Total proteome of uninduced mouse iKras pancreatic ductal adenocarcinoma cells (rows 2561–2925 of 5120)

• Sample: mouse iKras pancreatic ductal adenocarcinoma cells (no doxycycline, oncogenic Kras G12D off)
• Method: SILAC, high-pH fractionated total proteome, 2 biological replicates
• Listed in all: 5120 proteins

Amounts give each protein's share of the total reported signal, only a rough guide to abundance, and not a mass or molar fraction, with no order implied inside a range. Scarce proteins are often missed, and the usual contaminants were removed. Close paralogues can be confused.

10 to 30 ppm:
• Aars2
• Abcc3
• Abhd14b
• Ablim1
• Acsf3
• Acsl3
• Acy1
• Adnp
• Adprh
• Afap1
• Aftph
• Ahsa2
• Akap13
• Alg2
• Anapc5
• Ano1
• Apobec3
• Appl1
• Arap3
• Arhgap12
• Arhgap5
• Arhgef28
• Arid1a
• Armh3
• Arpp19
• Arrb2
• Atad1
• Atad3a
• Atg2a
• Atp6v1d
• Atpaf2
• Atxn7l3b
• B2m
• Bag1
• Bag5
• Bak1
• Bccip
• Bcl2l15
• Bicc1
• Bles03
• Bola1
• Brk1
• Btf3l4
• Cav1
• Ccdc124
• Ccdc93
• Ccnd1
• Ccs
• Cdc23
• Cdc26
• Cdc40
• Cdk2
• Cdkn2aip
• Celf2
• Chmp2a
• Cks1b
• Cog7
• Cog8
• Col4a1
• Commd7
• Coro7
• Cpd
• Cpox
• Crebbp
• Creld2
• Crnkl1
• Cth
• Ctps2
• Cttnbp2nl
• Cul4a
• Cwc27
• Cxadr
• Cyp51a1
• Dcun1d1
• Ddx47
• Dennd4c
• Desi1
• Diaph2
• Dnaaf10
• Dnajb4
• Dnajb6/Dnajb2
• Dnph1
• Dock11
• Dop1b
• Dus3l
• Efhd2
• Ehmt2
• Eif1a
• Eipr1
• Elmo1
• Eml3
• Enpp5
• Epb41l5
• Erc1
• Exoc7
• Exosc2
• Exosc9
• Fam3c
• Far1
• Fastkd5
• Fat1
• Fbxo6
• Fkbp15
• Fkbp8
• Foxp1
• Frmd8
• Gabpa
• Gatad2b
• Gatd1
• Gbf1
• Gcdh
• Gclc
• Ggh
• Gipc1
• Gla
• Gng12
• Golga4
• Golga5
• Golim4
• Gripap1
• Grsf1
• Gtf2e2
• Gtf2h1
• Gtf3c4
• Gtpbp10
• Gtpbp4
• Gys1
• H1f10
• Haus4
• Hdac3
• Heatr1
• Hexb
• Hexim1
• Hint2
• Hmg20a
• Hmgn1
• Htatsf1
• Ifi202
• Igsf8
• Ilvbl
• Impact
• Ints10
• Ints14
• Ints2
• Ints9
• Isy1
• Itgb4
• Itpr3
• Iws1
• Junb
• Kdm3b
• Kif23
• Kif2a
• Kif3a
• Kpna1
• Ktn1
• Lactb
• Lage3
• Lamtor1
• Larp4b
• Lgalsl
• Lig3
• Llgl2
• Lnpep
• Lsm5
• Lsm6
• Lsm7
• Map1lc3b/Map1lc3a
• Mapre3
• Mars2
• Mcl1
• Med14
• Med24
• Med4
• Mfap1
• Mnat1
• Mpp2
• Mrpl11
• Mrpl19
• Mrpl24
• Mrpl44
• Mrpl45
• Mrpl53
• Mrps15
• Mrps6
• Mvk
• Mycbp
• Myo3a
• Naa16
• Nanp
• Napg
• Ncald
• Nck1
• Ndufa2
• Ndufb4
• Ndufs7
• Necap2
• Nedd1
• Nfyc
• Ngdn
• Nhp2
• Nipbl
• Nmd3
• Nmi
• Noc2l
• Noc4l
• Nop16
• Nqo2
• Nt5c3a
• Nt5dc1
• Ntan1
• Nudt4
• Nudt9
• Numb
• Nup153
• Nup54
• Nup58
• Osbpl11
• Ovca2
• Paip2
• Palmd
• Papola
• Parp4
• Paxbp1
• Pcca
• Pdcd11
• Pde12
• Pgam5
• Phldb2
• Pigs
• Pik3r4
• Pip4k2b
• Pkp2
• Plekhg3
• Plod1
• Plscr3
• Pmvk
• Pno1
• Pofut2
• Pold2
• Pop1
• Ppil2
• Ppm1a
• Ppm1g
• Ppp2r5c
• Ppp2r5e
• Ppwd1
• Preb
• Prkacb
• Prpf38a
• Ptbp2
• Ptk2b
• Ptpn2
• Pum2
• Pus1
• Pwp2
• Rab22a
• Rab31
• Rab9a
• Rad23a
• Rap2c
• Rbbp6
• Rbfox2/Rbfox1
• Rbm7
• Rbx1
• Rcc1l
• Rcl1
• Reps1
• Rfc4
• Rfk
• Rin3
• Rpl36a
• Rraga/Rragb
• Rras2
• Rsf1
• Rsl24d1
• Rtf1
• Sacm1l
• Sap30bp
• Sdf4
• Seh1l
• Setd7
• Sh3bp1
• Shc1
• Sin3a
• Smap
• Smap1
• Smg1
• Smndc1
• Snap29
• Spag7
• Spg21
• Sptlc1
• Srek1
• Srp9
• Ssh3
• Stag1
• Stambpl1
• Stat5a
• Stk38
• Stx8
• Syne1
• Tbcc
• Tbce
• Tbk1
• Tep1
• Tfip11
• Thada
• Timm10
• Tmed4
• Tmem11
• Tmem176b
• Tmem43
• Tomm22
• Tomm40
• Tomm70
• Tor1aip2
• Tor3a
• Tprkb
• Traf4
• Trappc11
• Trim16
• Triobp
• Tsc1
• Ttc33
• Ttc9c
• Tubb3
• Tubgcp3
• Txnl4a
• Ube2f
• Ube2q1
• Ube2v1
• Ubfd1
• Ubxn7
• Uevld
• Ufc1
• Upf2
• Uqcc2
• Uqcrq
• Usp19
• Usp8
• Utp15
• Utp18
• Utp20
• Utp23
• Vapb
• Vps18
• Vps26b
• Wbp11
• Wdr35
• Wdr37
• Wdr4
• Wdr45b
• Wdr46
• Wdr55
• Xpnpep3
• Xpo7
• Yars2
• Yme1l1
• Zc3h7b
• Zc3hav1
• Znf326
• Znf598
• Zwint
• Zzef1